**PE O-20:1_22:4**

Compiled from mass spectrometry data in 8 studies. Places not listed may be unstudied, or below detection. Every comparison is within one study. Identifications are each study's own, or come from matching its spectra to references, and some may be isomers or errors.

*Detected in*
  1771 cells (Canis lupus familiaris) [1 study]
  17CM98 cells (Canis lupus familiaris) [1 study]
  Abram cells (Canis lupus familiaris) [1 study]
  Bliley cells (Canis lupus familiaris) [1 study]
  C2 cells (Canis lupus familiaris) [1 study]
  CML10C2 cells (Canis lupus familiaris) [1 study]
  CML6M cells (Canis lupus familiaris) [1 study]
  CMT12 cells (Canis lupus familiaris) [1 study]
  CMT27 cells (Canis lupus familiaris) [1 study]
  CTAC cells (Canis lupus familiaris) [1 study]
  Cindy-HSA cells (Canis lupus familiaris) [1 study]
  D17 cells (Canis lupus familiaris) [1 study]
  DH82 cells (Canis lupus familiaris) [1 study]
  Den-HSA cells (Canis lupus familiaris) [1 study]
  Gracie cells (Canis lupus familiaris) [1 study]
  HMPOS cells (Canis lupus familiaris) [1 study]
  Jones cells (Canis lupus familiaris) [1 study]
  McKinley cells (Canis lupus familiaris) [1 study]
  Nike cells (Canis lupus familiaris) [1 study]
  OS24 cells (Canis lupus familiaris) [1 study]
  OSA8 cells (Canis lupus familiaris) [1 study]
  PARKS cells (Canis lupus familiaris) [1 study]
  SB cells (Canis lupus familiaris) [1 study]
  STSA-1 cells (Canis lupus familiaris) [1 study]
  Tyler1 cells (Canis lupus familiaris) [1 study]
  Tyler2 cells (Canis lupus familiaris) [1 study]
  Yamane cells (Canis lupus familiaris) [1 study]
  MIA PaCa-2 cells (Homo sapiens) [1 study]
  blood (Homo sapiens) [1 study]
  brain (Mus musculus) [1 study]
  blood plasma (Mus musculus) [1 study]
  blood serum (Rattus norvegicus) [1 study]
  blood plasma (Rattus norvegicus) [1 study]
  lung (Rattus norvegicus) [1 study]

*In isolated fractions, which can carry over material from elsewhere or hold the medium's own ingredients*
  skeletal muscle, mitochondria (Mus musculus) [1 study]

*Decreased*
  Fads2 knockout vs wild type, in brain of 8-10 week old male C57BL/6J mice: 1.7× (n=3)